# Drosophila melanogaster Probable small nuclear ribonucleoprotein Sm D2 (SmD2)

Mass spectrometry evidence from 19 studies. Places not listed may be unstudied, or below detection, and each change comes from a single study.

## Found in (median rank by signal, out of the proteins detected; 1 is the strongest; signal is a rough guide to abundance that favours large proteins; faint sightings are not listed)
  prepupa: rank 1400 of 6900 (1 study)
  preblastoderm embryo extract: rank 870 of 2500 (1 study)
  S2 cells: rank 730 of 1400 (1 study)
  S2 cells (Drosophila melanogaster with Cricket paralysis virus): rank 730 of 1400 (1 study)
  larva: rank 1500 of 5100 (2 studies, 1300 to 1700)
  head: rank 1600 of 5300 (3 studies, 1100 to 3100)
  whole body: rank 1500 of 4900 (2 studies, 1300 to 1800)
  testis: rank 1900 of 5700 (1 study)
  S2R+ cells: rank 1800 of 4200 (1 study)
  midgut: rank 1400 of 2400 (1 study)

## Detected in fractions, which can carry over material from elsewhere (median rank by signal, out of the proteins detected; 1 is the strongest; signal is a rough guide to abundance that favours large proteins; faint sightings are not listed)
  embryo, nucleus: rank 100 of 3600 (1 study)
  L2-4 cells, chromatin: rank 280 of 3400 (1 study)
  L2-4 cells, final pellet: rank 450 of 3300 (1 study)
  L2-4 cells, soluble nuclear extract: rank 550 of 3800 (1 study)
  L2-4 cells, cytoplasm: rank 620 of 3300 (1 study)
  L2-4 cells, membranes: rank 750 of 3900 (1 study)
  S2 cells, lipid droplets: rank 780 of 4100 (1 study)
  Kc167 cells, nucleus: rank 800 of 3600 (1 study)

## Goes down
  dissected guts of adult female Drosophila melanogaster; P. entomophila infection (16 h) vs uninfected: 2.3× (n=5)
  Drosophila S2R+ cells; Fl(2)d knockdown vs lacZ control knockdown: 1.7× (n=4)

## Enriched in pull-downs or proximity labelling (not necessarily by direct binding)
  NeutrAvidin pull-downs of biotinylated proteins from fat body of Drosophila melanogaster larvae 6 h after wing imaginal disc ablation; cytosolic V5-TurboID vs lacZ without TurboID: quantified only in cytosolic V5-TurboID (n=3)
  peptides released from oligo-dT pull-downs of Drosophila S2 cells; formaldehyde crosslinked vs non-crosslinked: quantified only in FA (n=3)
  anti-HA pull-downs from wing imaginal discs of third-instar Drosophila melanogaster larvae; SmD3::HA pull-down vs no-tag control: 20× (n=4)